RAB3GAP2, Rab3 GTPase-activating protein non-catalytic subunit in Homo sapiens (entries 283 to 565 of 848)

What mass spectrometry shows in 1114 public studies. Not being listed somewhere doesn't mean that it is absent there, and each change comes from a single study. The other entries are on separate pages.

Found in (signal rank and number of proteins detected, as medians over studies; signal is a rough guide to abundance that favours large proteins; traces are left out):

• glioma stem cells	rank 1800 of 7000 (3 studies, 1300 to 1900)
• NCH82 cells	rank 1100 of 2600 (1 study)
• diffuse intrinsic pontine glioma cells	rank 1400 of 4100 (1 study)
• SK-N-SH cells (Homo sapiens with Severe acute respiratory syndrome coronavirus 2)	rank 1500 of 4600 (1 study)
• bronchial epithelial cells	rank 1300 of 3700 (3 studies, 1000 to 1500)
• dermal fibroblasts	rank 1600 of 5700 (9 studies, middle half 1300 to 2000)
• lung adenocarcinoma cells	rank 1800 of 7100 (2 studies, 1700 to 2000)
• olfactory neuroepithelial cells	rank 1200 of 2900 (1 study)
• MDA-MB-231 cells	rank 1500 of 4900 (31 studies, middle half 1200 to 2200)
• KG-1a cells	rank 1700 of 6000 (1 study)
• RPTEC/TERT1 cells	rank 1400 of 4000 (1 study)
• myoblasts	rank 1300 of 3400 (1 study)
• LM3 cells	rank 1600 of 5300 (1 study)
• Calu-3 cells (Homo sapiens with Severe acute respiratory syndrome coronavirus 2)	rank 1900 of 7400 (4 studies, 730 to 2300)
• ABC-1 cells	rank 1300 of 3300 (1 study)
• LS180 cells	rank 2300 of 11000 (1 study)
• T47D cells	rank 1500 of 4800 (7 studies, 260 to 2500)
• SW1710 cells	rank 1100 of 2500 (1 study)
• bone marrow mesenchymal stromal cells	rank 1500 of 4800 (2 studies, 1200 to 1900)
• SiHa cells (Homo sapiens with Human papillomavirus type 16)	rank 1400 of 3900 (1 study)
• MM.1S cells	rank 1700 of 5600 (8 studies, middle half 1500 to 1900)
• cerebral organoids	rank 1700 of 6100 (7 studies, 1000 to 3900)
• SK-N-SH cells (Homo sapiens with Japanese encephalitis virus)	rank 1300 of 3200 (1 study)
• midbrain organoids	rank 1500 of 4400 (2 studies, 1300 to 1700)
• SD-1 cells	rank 1700 of 5700 (1 study)
• Ewing sarcoma cells	rank 1900 of 7300 (1 study)
• urothelial tumoroids	rank 1400 of 3800 (1 study)
• SK-N-BE(2) cells	rank 1800 of 6600 (2 studies, 1500 to 2100)
• liver endothelial cells	rank 2100 of 8400 (1 study)
• cerebral cortex	rank 1700 of 5500 (5 studies, 930 to 2700)
• naive T cells	rank 1700 of 5400 (1 study)
• heart left ventricle	rank 1700 of 5500 (3 studies, 1400 to 1800)
• CD34+ hematopoietic stem/progenitor cells	rank 1900 of 7000 (1 study)
• trophectoderm stem cells	rank 1300 of 3000 (1 study)
• iPSC-derived endothelial cells	rank 1900 of 6700 (1 study)
• Burkitt lymphoma tumor	rank 1600 of 4900 (1 study)
• HK-2 cells (Homo sapiens with Severe acute respiratory syndrome coronavirus 2)	rank 1500 of 4300 (1 study)
• ovarian tumor	rank 2000 of 7300 (3 studies, 1800 to 2900)
• myoblasts (Homo sapiens with Zika virus)	rank 1300 of 3300 (1 study)
• iPSC-derived cardiomyocytes	rank 1900 of 6500 (3 studies, 1900 to 2400)
• HLE-B3 cells	rank 1600 of 4600 (1 study)
• A375 cells	rank 1800 of 6000 (13 studies, middle half 1300 to 2200)
• A549 cells (Homo sapiens with Influenza A virus)	rank 2000 of 7100 (4 studies, 1200 to 2200)
• PLB-985 cells	rank 1800 of 5900 (1 study)
• lung alveoli	rank 960 of 1700 (1 study)
• pancreatic cancer cells	rank 2000 of 7000 (2 studies, 1700 to 2300)
• HaCaT cells	rank 2000 of 7100 (4 studies, 890 to 2600)
• AML blasts	rank 1800 of 5800 (2 studies, 1000 to 2500)
• keratinocytes	rank 1500 of 4100 (6 studies, 1100 to 2100)
• induced regulatory T cells	rank 1400 of 3500 (1 study)
• pluripotent stem cell-derived neurons	rank 1500 of 4100 (1 study)
• SW480 cells	rank 2000 of 6900 (7 studies, 1100 to 3900)
• RPE1 cells	rank 1600 of 4600 (3 studies, 870 to 2300)
• SK-N-SH cells	rank 1400 of 3300 (1 study)
• DAOY cells	rank 1800 of 5900 (2 studies, 1700 to 2000)
• HBEC3-KT cells	rank 1600 of 4600 (1 study)
• EA.hy926 cells	rank 2100 of 7900 (2 studies, 1900 to 2400)
• trophoblast stem cells	rank 1700 of 5200 (2 studies, 960 to 2500)
• A549 cells (Homo sapiens with Influenza B virus)	rank 1800 of 5300 (1 study)
• monocyte-derived macrophages	rank 1700 of 5000 (8 studies, middle half 1500 to 2000)
• low-grade serous ovarian carcinoma cell lines	rank 1800 of 5500 (1 study)
• DU145 cells	rank 1900 of 6200 (2 studies, 1800 to 2000)
• iPSC-derived cardiomyocyte differentiation culture	rank 1600 of 4400 (1 study)
• prostate tumor orthograft (Homo sapiens with Mus musculus)	rank 1300 of 3000 (1 study)
• differentiated neurons	rank 1400 of 3200 (1 study)
• LX-2 cells	rank 2100 of 7300 (2 studies, 1700 to 2400)
• Calu-3 cells	rank 2100 of 7400 (2 studies, 1900 to 2300)
• sperm	rank 1600 of 4500 (4 studies, 880 to 2600)
• HEL92.1.7 cells	rank 1900 of 5800 (1 study)
• lung tumor	rank 1700 of 4700 (5 studies, 1200 to 4000)
• astrocytes	rank 1600 of 4000 (3 studies, 1600 to 1700)
• pancreatic stroma	rank 1800 of 5300 (1 study)
• liver spheroids	rank 1900 of 5900 (1 study)
• cardiac endothelial cells	rank 2300 of 8400 (1 study)
• astrocytes (Homo sapiens with Severe acute respiratory syndrome coronavirus 2)	rank 1900 of 5600 (1 study)
• brain endothelial cells	rank 2300 of 8500 (1 study)
• UT-7 cells	rank 1900 of 5900 (1 study)
• skin fibroblasts	rank 1600 of 4100 (9 studies, middle half 1400 to 1800)
• pancreas	rank 2000 of 6200 (3 studies, 1800 to 2200)
• HUVEC	rank 2000 of 6500 (5 studies, 910 to 2600)
• enteroids	rank 2000 of 6300 (1 study)
• kidney endothelial cells	rank 2300 of 8500 (1 study)
• KMS-34 cells	rank 1700 of 4700 (1 study)
• HT-29 cells	rank 2300 of 8300 (4 studies, 1600 to 2700)
• memory T cells	rank 1900 of 5500 (1 study)
• induced hepatocytes	rank 1900 of 5900 (1 study)
• A549-ACE2 cells (Homo sapiens with Severe acute respiratory syndrome coronavirus 2)	rank 1900 of 5700 (3 studies, 1200 to 3000)
• HEK293T cells	rank 1900 of 5500 (42 studies, middle half 1400 to 2400)
• LNCaP cells	rank 2000 of 6300 (5 studies, 960 to 2400)
• KURAMOCHI cells	rank 1800 of 5100 (1 study)
• OVSAHO cells	rank 1800 of 5000 (1 study)
• lung endothelial cells	rank 2300 of 8500 (1 study)
• iPSC-derived midbrain dopaminergic neurons	rank 2100 of 6800 (2 studies, 1200 to 3000)
• neural stem cells	rank 2300 of 8400 (2 studies, 2300 to 2400)
• intestinal epithelial cell monolayers	rank 1900 of 5500 (1 study)
• A549-ACE2 cells	rank 1900 of 5700 (3 studies, 1300 to 3100)
• NCI-H929 cells	rank 2400 of 8500 (1 study)
• JHOC-5 cells	rank 2100 of 6900 (2 studies, 2100 to 2200)
• Huh1 cells	rank 2000 of 5900 (2 studies, 920 to 3000)
• skeletal muscle myotubes	rank 1500 of 3400 (2 studies, 1000 to 2000)
• 451Lu cells	rank 1600 of 4000 (1 study)
• astrocytes (Homo sapiens with Human immunodeficiency virus 1 with Severe acute respiratory syndrome coronavirus 2)	rank 1900 of 5600 (1 study)
• granulosa cells	rank 1600 of 4000 (4 studies, 1000 to 2100)
• triple-negative breast cancer cells	rank 1200 of 2300 (1 study)
• SU.86.86 cells	rank 2300 of 7900 (1 study)
• A549 cells (Homo sapiens with Severe acute respiratory syndrome coronavirus 2)	rank 1800 of 4500 (3 studies, 1200 to 2300)
• PL45 cells	rank 1300 of 2500 (1 study)
• gingival fibroblasts (Homo sapiens with Human alphaherpesvirus 1)	rank 1900 of 5200 (1 study)
• H4 neuroglioma cells	rank 1500 of 3500 (1 study)
• cerebellum	rank 1600 of 3700 (4 studies, 1200 to 2300)
• DLD-1 cells	rank 1800 of 4600 (7 studies, 1200 to 3400)
• 3D bone model	rank 1500 of 3300 (1 study)
• NCI-H838 cells	rank 1500 of 3100 (1 study)
• HT-1080 cells	rank 2100 of 6600 (4 studies, 1800 to 2700)
• frontal cortex	rank 1600 of 3500 (4 studies, 1000 to 3500)
• neuroblastoma cells	rank 1600 of 3800 (1 study)
• skin-derived mast cells	rank 1700 of 4100 (1 study)
• neural stem cell spheroids	rank 1400 of 2600 (1 study)
• Huh7 cells (Homo sapiens with Severe acute respiratory syndrome coronavirus 2)	rank 2000 of 5900 (2 studies, 1400 to 2700)
• MV4-11 cells	rank 2200 of 6700 (5 studies, 1300 to 3000)
• tumor pericytes	rank 2000 of 5600 (1 study)
• NCI-H1975 cells	rank 2000 of 5500 (2 studies, 1400 to 2600)
• blood neutrophils	rank 1700 of 4000 (7 studies, 1200 to 2000)
• SNU-C5 cells (Homo sapiens with Escherichia coli)	rank 2600 of 9100 (1 study)
• 22Rv1 cells	rank 2100 of 6000 (5 studies, 1100 to 3000)
• Mast97 cells	rank 2500 of 8700 (1 study)
• WaGa cells (Homo sapiens with Merkel cell polyomavirus)	rank 1700 of 4200 (1 study)
• skin mast cells	rank 1500 of 2900 (1 study)
• U2OS cells	rank 2100 of 5900 (16 studies, middle half 1600 to 2300)
• kidney	rank 1800 of 4500 (3 studies, 1500 to 2200)
• brain	rank 1800 of 4700 (5 studies, 1400 to 2600)
• NIH:OVCAR-3 cells	rank 1900 of 4900 (1 study)
• HEK293 cells	rank 2100 of 6200 (42 studies, middle half 1600 to 2500)
• BT-474 cells	rank 2100 of 5800 (4 studies, 510 to 2400)
• CD8+ CAR-T cells	rank 2200 of 6400 (1 study)
• gastric cancer cell lines	rank 2400 of 7500 (1 study)
• brain microvascular endothelial cells	rank 1900 of 4900 (5 studies, 1400 to 2500)
• LN-229 cells	rank 1500 of 2900 (1 study)
• visceral adipose tissue	rank 1300 of 2300 (1 study)
• Capan-2 cells	rank 1900 of 4900 (1 study)
• microglia	rank 2300 of 7200 (1 study)
• MAST109 cells	rank 2600 of 8700 (1 study)
• aortic endothelial cells	rank 2200 of 6100 (2 studies, 1800 to 2500)
• MNT-1 cells	rank 2100 of 5800 (2 studies, 1400 to 2800)
• pancreatic tumor epithelium	rank 1600 of 3200 (1 study)
• IMR-90 cells	rank 2400 of 7500 (1 study)
• HGEK-16 gingival keratinocytes (Homo sapiens with Aggregatibacter actinomycetemcomitans)	rank 1600 of 3300 (1 study)
• SeAx cells	rank 1600 of 3500 (1 study)
• MEG-01 cells	rank 2400 of 7300 (2 studies, 2100 to 2700)
• H441 cells	rank 2500 of 7700 (2 studies, 2300 to 2600)
• bladder cancer cell lines	rank 1900 of 4900 (1 study)
• MO3.13 cells	rank 1600 of 3200 (1 study)
• adrenal gland	rank 2300 of 6900 (2 studies, 1700 to 3000)
• prostate cancer organoids	rank 2400 of 7100 (1 study)
• KCNR cells	rank 2600 of 8700 (1 study)
• U251 cells	rank 2300 of 6600 (2 studies, 1700 to 2800)
• exocrine pancreas parenchyma	rank 2200 of 5900 (1 study)
• coronary artery smooth muscle cells	rank 1700 of 3600 (2 studies, 1500 to 1900)
• SNU-387 cells	rank 2200 of 6300 (2 studies)
• GAMG cells	rank 2400 of 7000 (2 studies, 1900 to 2800)
• EGI-1 cells	rank 2100 of 5800 (1 study)
• breast	rank 2300 of 6600 (2 studies, 1600 to 3000)
• AC16 cells	rank 2300 of 6500 (2 studies, 1900 to 2600)
• vertebra bone marrow	rank 2100 of 5400 (1 study)
• stratum corneum	rank 1700 of 3500 (1 study)
• dental pulp stem cells	rank 1900 of 4400 (1 study)
• bone marrow leukemic blasts	rank 1300 of 2200 (1 study)
• MOLM-13 cells	rank 2200 of 5800 (3 studies, 1600 to 2300)
• iPSC-derived astrocytes	rank 2400 of 6800 (4 studies, 1700 to 3800)
• ERα-CALUX cells	rank 2000 of 4700 (1 study)
• H460 cells	rank 2300 of 6500 (1 study)
• activated CD4+ T cells	rank 1700 of 3400 (1 study)
• colon mucosa	rank 1900 of 4600 (2 studies, 1800 to 2100)
• mature monocyte-derived dendritic cells (Homo sapiens with human herpesvirus 1)	rank 1800 of 3800 (1 study)
• THP-1 cells (Homo sapiens with Mycobacterium marinum)	rank 1600 of 3100 (1 study)
• SK-OV-3 cells	rank 2000 of 4900 (2 studies, 1600 to 2400)
• JSQ-3 cells	rank 1600 of 3300 (1 study)
• transplanted colon organoids	rank 2000 of 4700 (1 study)
• NBL-S cells	rank 1800 of 3900 (1 study)
• A431 cells	rank 2600 of 7900 (3 studies, 2200 to 2600)
• ventricular zone	rank 1500 of 2600 (1 study)
• AC16 cells (Homo sapiens with Severe acute respiratory syndrome coronavirus 2)	rank 1900 of 4400 (1 study)
• skin organoid epidermis	rank 2400 of 7100 (1 study)
• Panc-1 cells	rank 2300 of 6600 (5 studies, 810 to 3200)
• patient-derived tumoroids	rank 2400 of 6600 (1 study)
• articular chondrocytes	rank 2500 of 7200 (1 study)
• OV231 cells	rank 2500 of 7200 (1 study)
• monocyte-derived mature dendritic cells (Homo sapiens with Human alphaherpesvirus 1)	rank 1800 of 3900 (1 study)
• iPSC-derived macrophages	rank 2000 of 4500 (4 studies, 950 to 2700)
• SNU-C5 cells	rank 2600 of 8000 (1 study)
• MCF-7 cells	rank 2300 of 6400 (20 studies, middle half 1200 to 3000)
• HepG2 cells	rank 2200 of 5800 (21 studies, middle half 2000 to 2800)
• HGEK-16 gingival keratinocytes (Homo sapiens with Aggregatibacter aphrophilus with Aggregatibacter actinomycetemcomitans)	rank 1700 of 3300 (1 study)
• iPSC-derived midbrain progenitor cells	rank 2400 of 6700 (1 study)
• breast tumor	rank 1900 of 4400 (6 studies, 1300 to 3200)
• HPAF-II cells	rank 1800 of 3800 (2 studies)
• Huh7 xenograft tumor (Homo sapiens with Mus musculus)	rank 2000 of 4400 (1 study)
• ES-2 cells	rank 2000 of 4800 (1 study)
• neural progenitor cells	rank 2500 of 7300 (3 studies, 2500 to 3100)
• QBI-293 cells	rank 2500 of 7000 (1 study)
• pancreatic islets	rank 2000 of 4700 (3 studies, 1200 to 2100)
• H1792 cells	rank 1600 of 2900 (1 study)
• HCT116 cells	rank 2300 of 6000 (24 studies, middle half 1600 to 2900)
• GP2d cells	rank 2300 of 6200 (1 study)
• temporal lobe	rank 1800 of 3800 (1 study)
• ACHN cells	rank 1700 of 3400 (1 study)
• ovarian carcinoma	rank 2000 of 4400 (1 study)
• peripheral blood leukemia cells	rank 2200 of 5600 (3 studies, 2100 to 2500)
• RMG-1 cells	rank 1500 of 2500 (1 study)
• HCC1937 cells	rank 1900 of 4100 (1 study)
• pheochromocytoma cells	rank 1800 of 3600 (1 study)
• trophectoderm-like cells	rank 2800 of 8600 (1 study)
• ECRF24 cells	rank 1700 of 3300 (1 study)
• podocytes	rank 1500 of 2400 (1 study)
• LOUCY cells	rank 1800 of 3600 (1 study)
• brainstem	rank 1900 of 4000 (1 study)
• craniopharyngioma	rank 1800 of 3600 (1 study)
• telencephalic organoids	rank 2300 of 5900 (1 study)
• luminal progenitor cells	rank 2300 of 5800 (1 study)
• HEL cells	rank 2200 of 5500 (1 study)
• ChiPS4 cells	rank 1900 of 3900 (1 study)
• monocytes (Homo sapiens with Zika virus)	rank 1600 of 2800 (1 study)
• HGEK-16 gingival keratinocytes (Homo sapiens with Aggregatibacter aphrophilus)	rank 1700 of 3300 (1 study)
• intestinal organoid monolayers (Homo sapiens with microbial community)	rank 2400 of 6300 (1 study)
• HMy2.C1R cells	rank 2700 of 7700 (1 study)
• olfactory bulb	rank 1700 of 3000 (2 studies, 1500 to 1900)
• PC-3 and PC-3M cells	rank 1600 of 2600 (1 study)
• T-REx-293 cells	rank 2600 of 7100 (2 studies, 1700 to 3500)
• iPSC-derived podocytes	rank 1800 of 3400 (1 study)
• mature monocyte-derived dendritic cells (Homo sapiens with human herpesvirus 2)	rank 1900 of 3800 (1 study)
• KGN cells	rank 2000 of 4100 (3 studies, 1400 to 2400)
• imBMEP-A cells	rank 1800 of 3500 (1 study)
• HPB-ALL cells	rank 1800 of 3200 (1 study)
• MOLT-16 cells	rank 1800 of 3400 (1 study)
• mature monocyte-derived dendritic cells	rank 1900 of 3800 (1 study)
• MDA-MB-415 cells	rank 2000 of 4000 (1 study)
• CD8+ T cells	rank 1700 of 2900 (1 study)
• NCI-H23 cells	rank 2300 of 5400 (2 studies, 1500 to 3100)
• HFF-1 cells (Homo sapiens with Monkeypox virus)	rank 1700 of 3000 (1 study)
• CD4+ T cells	rank 2700 of 7700 (2 studies, 2100 to 3300)
• RPMI-8226 cells	rank 2400 of 6200 (2 studies, 2100 to 2800)
• hematopoietic stem cells	rank 1800 of 3500 (1 study)
• hESC-derived organoids	rank 2600 of 7200 (1 study)
• urothelial tumor cells	rank 1900 of 3700 (1 study)
• RCC4 cells	rank 2500 of 6300 (1 study)
• CD4+ CAR-T cells	rank 2200 of 5100 (1 study)
• NCI-H292 cells	rank 2400 of 6000 (1 study)
• monocyte-derived mature dendritic cells (Homo sapiens with Human alphaherpesvirus 2)	rank 2000 of 3900 (1 study)
• adipocytes	rank 1900 of 3700 (2 studies, 1800 to 2000)
• acute myeloid leukemia cells	rank 2100 of 4300 (1 study)
• hepatocyte spheroids	rank 1900 of 3700 (1 study)
• WPMY-1 cells	rank 1700 of 3100 (1 study)
• monocytes	rank 1700 of 3000 (3 studies, 1400 to 2000)
• MD55A3 cells	rank 2800 of 7700 (1 study)
• OE33 cells	rank 2100 of 4600 (2 studies, 1800 to 2500)
• colon	rank 2100 of 4400 (5 studies, 1700 to 2500)
• umbilical vein endothelial cells	rank 2400 of 5600 (4 studies, 1000 to 3200)
• pancreatic β-like cell spheroids	rank 1500 of 2400 (1 study)
• skull bone marrow	rank 2100 of 4300 (1 study)
• NB4 cells	rank 2200 of 4900 (2 studies, 2100 to 2300)
• liver metastasis	rank 2700 of 7000 (1 study)
• hepatocytes	rank 2200 of 4600 (4 studies, 2000 to 2400)
• SW620 cells	rank 2600 of 6700 (4 studies, 1500 to 3000)
• skin	rank 2100 of 4200 (6 studies, 1700 to 2400)
• adipose tissue mast cells	rank 1700 of 3000 (1 study)
• T cells	rank 2000 of 4000 (5 studies, 1100 to 2800)
• gingival crevicular fluid (Homo sapiens with microbial community)	rank 1600 of 2500 (1 study)
• SK-MEL-239 cells	rank 2200 of 4700 (1 study)
• endothelial colony forming cells	rank 2900 of 8300 (1 study)
• cortical plate	rank 1600 of 2600 (1 study)
• vertebra	rank 2400 of 5700 (1 study)
• Caki-1 cells	rank 1900 of 3400 (1 study)
• glioblastoma tumor	rank 1800 of 3100 (1 study)
• Jurkat cells	rank 2700 of 6700 (12 studies, middle half 2200 to 2900)
• SUP-T1 cells	rank 1800 of 3100 (1 study)
• left atrium	rank 2400 of 5300 (1 study)
• dentate gyrus	rank 2300 of 4900 (1 study)
• SCC61 cells	rank 1900 of 3300 (1 study)
• AML cells	rank 2500 of 5800 (4 studies, 570 to 3000)
• double-positive cells	rank 2500 of 5800 (1 study)
• monocyte-derived mature dendritic cells	rank 2100 of 3900 (1 study)
• liver	rank 2300 of 4900 (13 studies, middle half 2000 to 2900)
• pelvis bone marrow	rank 2500 of 5500 (1 study)